Schizosaccharomyces pombe SPBC29A3.09c, Uncharacterized ABC transporter ATP-binding protein C29A3.09c

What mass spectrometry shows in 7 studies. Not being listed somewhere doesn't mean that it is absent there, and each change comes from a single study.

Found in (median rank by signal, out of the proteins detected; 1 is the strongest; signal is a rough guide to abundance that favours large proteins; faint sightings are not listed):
- cultured cells: #940 of 2400 (3 studies, 760 to 1200)

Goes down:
- Schizosaccharomyces pombe whole-cell lysates; phosphate-free medium for 8 h vs before starvation: 1.4×
- Schizosaccharomyces pombe whole-cell lysates; phosphate-free medium for 12 h vs before starvation: 1.5×
- Schizosaccharomyces pombe whole-cell lysates; phosphate-free medium for 24 h vs before starvation: 1.6×
- culture medium of Schizosaccharomyces pombe cells grown in defined synthetic medium for 12 h; phosphate starvation for 12 h vs phosphate-replete medium: 1.6× (n=3)

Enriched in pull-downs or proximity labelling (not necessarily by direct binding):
- anti-GFP pull-downs from fission yeast cells; Hap2-GFP pull-down vs untagged control: 2.7× (n=3)
- anti-GFP pull-downs from Schizosaccharomyces pombe cells; Epe1-GFP pull-down vs untagged control: 5.2× (n=3)